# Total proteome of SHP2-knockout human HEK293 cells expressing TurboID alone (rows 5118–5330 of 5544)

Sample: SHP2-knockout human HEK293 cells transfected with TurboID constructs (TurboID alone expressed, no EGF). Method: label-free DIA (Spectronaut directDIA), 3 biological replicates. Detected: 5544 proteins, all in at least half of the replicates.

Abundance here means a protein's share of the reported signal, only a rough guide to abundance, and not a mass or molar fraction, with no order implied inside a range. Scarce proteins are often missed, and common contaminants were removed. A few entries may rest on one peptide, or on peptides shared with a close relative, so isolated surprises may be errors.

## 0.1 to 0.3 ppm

| Gene | Protein name |
| --- | --- |
| ACSS3 | Acyl-CoA synthetase short-chain family member 3, mitochondrial |
| ACTR8 | Actin-related protein 8 |
| ANKRD11 | Ankyrin repeat domain-containing protein 11 |
| ANKRD13A | Ankyrin repeat domain-containing protein 13A |
| B4GALT7 | Beta-1,4-galactosyltransferase 7 |
| BLTP3A | Bridge-like lipid transfer protein family member 3A |
| C1QL1 | C1q-related factor |
| CADM4 | Cell adhesion molecule 4 |
| CAMLG | Guided entry of tail-anchored proteins factor CAMLG |
| CASTOR2/CASTOR1 | Cytosolic arginine sensor for mTORC1 subunit 2 |
| CAVIN2 | Caveolae-associated protein 2 |
| CCNT2 | Cyclin-T2 |
| CERT1 | Ceramide transfer protein |
| CNEP1R1 | Nuclear envelope phosphatase-regulatory subunit 1 |
| CNNM4 | Metal transporter CNNM4 |
| COX19 | Cytochrome c oxidase assembly protein COX19 |
| CYP2U1 | Cytochrome P450 2U1 |
| DOCK6 | Dedicator of cytokinesis protein 6 |
| DTNB | Dystrobrevin beta |
| EPHB2 | Ephrin type-B receptor 2 |
| EXOC8 | Exocyst complex component 8 |
| FAAH | Fatty-acid amide hydrolase 1 |
| FBXO5 | F-box only protein 5 |
| GNAZ | Guanine nucleotide-binding protein G(z) subunit alpha |
| GSTCD | Glutathione S-transferase C-terminal domain-containing protein |
| HAUS3 | HAUS augmin-like complex subunit 3 |
| HDAC3 | Histone deacetylase 3 |
| HLA-DQB1 | HLA class II histocompatibility antigen, DQ beta 1 chain |
| HLTF | Helicase-like transcription factor |
| HMBS | Porphobilinogen deaminase |
| INPP5A | Inositol polyphosphate-5-phosphatase A |
| IRS2 | Insulin receptor substrate 2 |
| JOSD2 | Josephin-2 |
| KANSL3 | KAT8 regulatory NSL complex subunit 3 |
| KMT2B | Histone-lysine N-methyltransferase 2B |
| LRATD2 | Protein LRATD2 |
| MDM2 | E3 ubiquitin-protein ligase Mdm2 |
| NCR3LG1 | Natural cytotoxicity triggering receptor 3 ligand 1 |
| NGLY1 | Peptide-N(4)-(N-acetyl-beta-glucosaminyl)asparagine amidase |
| NOA1 | Nitric oxide-associated protein 1 |
| PEX13 | Peroxisomal membrane protein PEX13 |
| PEX16 | Peroxisomal membrane protein PEX16 |
| PHC1 | Polyhomeotic-like protein 1 |
| PIK3R1 | Phosphatidylinositol 3-kinase regulatory subunit alpha |
| PIP4K2A | Phosphatidylinositol 5-phosphate 4-kinase type-2 alpha |
| POLR2L | DNA-directed RNA polymerases I, II, and III subunit RPABC5 |
| RFX5 | DNA-binding protein RFX5 |
| RGPD5 | RANBP2-like and GRIP domain-containing protein 5/6 |
| RPAP1 | RNA polymerase II-associated protein 1 |
| S100P | Protein S100-P |
| SECISBP2 | Selenocysteine insertion sequence-binding protein 2 |
| SLC27A6 | Long-chain fatty acid transport protein 6 |
| SLC46A1 | Proton-coupled folate transporter |
| SLC9A1 | Sodium/hydrogen exchanger 1 |
| SLFN5 | Schlafen family member 5 |
| SMDT1 | Essential MCU regulator, mitochondrial |
| SMIM13 | Small integral membrane protein 13 |
| SPAG7 | Sperm-associated antigen 7 |
| STEEP1 | STING ER exit protein |
| TAF10 | Transcription initiation factor TFIID subunit 10 |
| TLCD1 | TLC domain-containing protein 1 |
| TNRC6A | Trinucleotide repeat-containing gene 6A protein |
| TPMT | Thiopurine S-methyltransferase |
| TRIM27 | Zinc finger protein RFP |
| TRMT61B | tRNA (adenine(58)-N(1))-methyltransferase, mitochondrial |
| TVP23B | Golgi apparatus membrane protein TVP23 homolog B |
| WDR89 | WD repeat-containing protein 89 |
| XRCC4 | DNA repair protein XRCC4 |
| ZBTB8OS | Protein archease |
| ZCCHC17 | Zinc finger CCHC domain-containing protein 17 |
| ZFP2 | Zinc finger protein ZFP2 |
| ZNF511 | Zinc finger protein 511 |

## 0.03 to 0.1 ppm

| Gene name | Name |
| --- | --- |
| AARSD1 | Alanyl-tRNA editing protein Aarsd1 |
| ABRAXAS1 | BRCA1-A complex subunit Abraxas 1 |
| ACBD6 | Acyl-CoA-binding domain-containing protein 6 |
| ADGRL2 | Adhesion G protein-coupled receptor L2 |
| ANKRD27 | Ankyrin repeat domain-containing protein 27 |
| ARHGAP18 | Rho GTPase-activating protein 18 |
| ARHGAP5 | Rho GTPase-activating protein 5 |
| ARID4B | AT-rich interactive domain-containing protein 4B |
| BANP | Protein BANP |
| BCAS3 | BCAS3 microtubule associated cell migration factor |
| BEND3 | BEN domain-containing protein 3 |
| C16orf87 | UPF0547 protein C16orf87 |
| CARS | \Cysteine--tRNA ligase, cytoplasmic\ |
| CBL | E3 ubiquitin-protein ligase CBL |
| CCM2 | Cerebral cavernous malformations 2 protein |
| CD276 | CD276 antigen |
| CDC7 | Cell division cycle 7-related protein kinase |
| CENPP | Centromere protein P |
| CGN | Cingulin |
| CHTF8 | Chromosome transmission fidelity protein 8 homolog |
| COBL | Protein cordon-bleu |
| COL18A1 | Collagen alpha-1(XVIII) chain |
| COMMD10 | COMM domain-containing protein 10 |
| DCTPP1 | dCTP pyrophosphatase 1 |
| DDX55 | ATP-dependent RNA helicase DDX55 |
| DIPK1B | Divergent protein kinase domain 1B |
| DNAH8 | Dynein axonemal heavy chain 8 |
| DOK1 | Docking protein 1 |
| DPH5 | Diphthine methyl ester synthase |
| DPP7 | Dipeptidyl peptidase 2 |
| DSC2 | Desmocollin-2 |
| DTNBP1 | Dysbindin |
| E9PAM4 | Phosphatidylinositol 4-kinase type 2 |
| ECHDC1 | Ethylmalonyl-CoA decarboxylase |
| ELF2 | ETS-related transcription factor Elf-2 |
| ELOVL4 | Very long chain fatty acid elongase 4 |
| ESF1 | ESF1 homolog |
| FADS2 | Acyl-CoA 6-desaturase |
| FAM120B | Constitutive coactivator of peroxisome proliferator-activated receptor gamma |
| FBRS | Probable fibrosin-1 |
| FBXO30 | F-box only protein 30 |
| FBXO9 | F-box only protein 9 |
| FERMT1 | Fermitin family homolog 1 |
| FIBP | Acidic fibroblast growth factor intracellular-binding protein |
| FURIN | Furin |
| GGA3 | ADP-ribosylation factor-binding protein GGA3 |
| GLRX5 | Glutaredoxin-related protein 5, mitochondrial |
| GNG4 | Guanine nucleotide-binding protein G(I)/G(S)/G(O) subunit gamma-4 |
| GRAMD1A | Protein Aster-A |
| H0YHG0 | DnaJ homolog subfamily C member 14 |
| HECA | Headcase protein homolog |
| HSP90AA4P | Putative heat shock protein HSP 90-alpha A4 |
| IGBP1 | Immunoglobulin-binding protein 1 |
| IQGAP2 | Ras GTPase-activating-like protein IQGAP2 |
| ITGA3 | Integrin alpha-3 |
| ITGA7 | Integrin alpha-7 |
| KATNAL2 | Katanin p60 ATPase-containing subunit A-like 2 |
| KDM3A | Lysine-specific demethylase 3A |
| KLHL22 | Kelch-like protein 22 |
| LARP6 | La-related protein 6 |
| LENG1 | Leukocyte receptor cluster member 1 |
| LGALSL | Galectin-related protein |
| LSM14B | Protein LSM14 homolog B |
| MAPRE2 | Microtubule-associated protein RP/EB family member 2 |
| METTL8 | Methyltransferase-like protein 8 |
| MIPOL1 | Mirror-image polydactyly gene 1 protein |
| MPP7 | MAGUK p55 subfamily member 7 |
| MTG2 | Mitochondrial ribosome-associated GTPase 2 |
| MTMR3 | Phosphatidylinositol-3,5-bisphosphate 3-phosphatase MTMR3 |
| NCCRP1 | F-box only protein 50 |
| NECTIN2 | Nectin-2 |
| NHSL2 | NHS-like protein 2 |
| NUDT8 | Mitochondrial coenzyme A diphosphatase NUDT8 |
| OFD1 | Centriole and centriolar satellite protein OFD1 |
| OGDHL | 2-oxoglutarate dehydrogenase-like, mitochondrial |
| OTUD5 | OTU domain-containing protein 5 |
| PALS1 | Protein PALS1 |
| PCNT | Pericentrin |
| PCYT2 | Ethanolamine-phosphate cytidylyltransferase |
| PIGM | GPI alpha-1,4-mannosyltransferase I, catalytic subunit |
| PKP3 | Plakophilin-3 |
| PLEKHA7 | Pleckstrin homology domain-containing family A member 7 |
| PNPLA2 | Patatin-like phospholipase domain-containing protein 2 |
| POF1B | Protein POF1B |
| POLE4 | DNA polymerase epsilon subunit 4 |
| POMGNT2 | Protein O-linked-mannose beta-1,4-N-acetylglucosaminyltransferase 2 |
| PPFIBP1 | Liprin-beta-1 |
| PPM1H | Protein phosphatase 1H |
| PPP1R3D | Protein phosphatase 1 regulatory subunit 3D |
| PPWD1 | Peptidylprolyl isomerase domain and WD repeat-containing protein 1 |
| PRORP | Mitochondrial ribonuclease P catalytic subunit |
| PRSS3 | Trypsin-3 |
| PSMG4 | Proteasome assembly chaperone 4 |
| RAB38 | Ras-related protein Rab-38 |
| RAB6D | Ras-related protein Rab-6D |
| RAP2C | Ras-related protein Rap-2c |
| RBM12B | RNA-binding protein 12B |
| RENBP | N-acylglucosamine 2-epimerase |
| RICTOR | Rapamycin-insensitive companion of mTOR |
| RLIG1 | RNA ligase 1 |
| RNF123 | E3 ubiquitin-protein ligase RNF123 |
| RSU1 | Ras suppressor protein 1 |
| RXRB | Retinoic acid receptor RXR-beta |
| S100A8 | Protein S100-A8 |
| SDAD1 | Protein SDA1 homolog |
| SEMA3C | Semaphorin-3C |
| SEMG1 | Semenogelin-1 |
| SH3BGRL2 | SH3 domain-binding glutamic acid-rich-like protein 2 |
| SIPA1 | Signal-induced proliferation-associated protein 1 |
| SIRPA | Tyrosine-protein phosphatase non-receptor type substrate 1 |
| SLC35A3 | UDP-N-acetylglucosamine transporter |
| SLITRK5/SLITRK6 | SLIT and NTRK-like protein 5 |
| SMPD4 | Sphingomyelin phosphodiesterase 4 |
| SMTN | Smoothelin |
| SPATA33 | Spermatogenesis-associated protein 33 |
| SSBP2 | Single-stranded DNA-binding protein 2 |
| STAM2 | Signal transducing adapter molecule 2 |
| TAP2 | Antigen peptide transporter 2 |
| TBC1D22A | TBC1 domain family member 22A |
| TCF12 | Transcription factor 12 |
| TECPR1 | Tectonin beta-propeller repeat-containing protein 1 |
| TJAP1 | Tight junction-associated protein 1 |
| TMEM128 | Transmembrane protein 128 |
| TMEM50B | Transmembrane protein 50B |
| TNIK | TRAF2 and NCK-interacting protein kinase |
| TOPBP1 | DNA topoisomerase 2-binding protein 1 |
| TPPP3 | Tubulin polymerization-promoting protein family member 3 |
| TRAF3IP1 | TRAF3-interacting protein 1 |
| TRAPPC11 | Trafficking protein particle complex subunit 11 |
| TRAPPC4 | Trafficking protein particle complex subunit 4 |
| TRIM44 | Tripartite motif-containing protein 44 |
| TSR2 | Pre-rRNA-processing protein TSR2 homolog |
| TTC27 | Tetratricopeptide repeat protein 27 |
| TTC7B | Tetratricopeptide repeat protein 7B |
| UBE2C | Ubiquitin-conjugating enzyme E2 C |
| UBXN6 | UBX domain-containing protein 6 |
| USP3 | Ubiquitin carboxyl-terminal hydrolase 3 |
| WDR46 | WD repeat-containing protein 46 |
| XPR1 | Solute carrier family 53 member 1 |
| ZFYVE16 | Zinc finger FYVE domain-containing protein 16 |
| ZNF66 | Zinc finger protein 66 |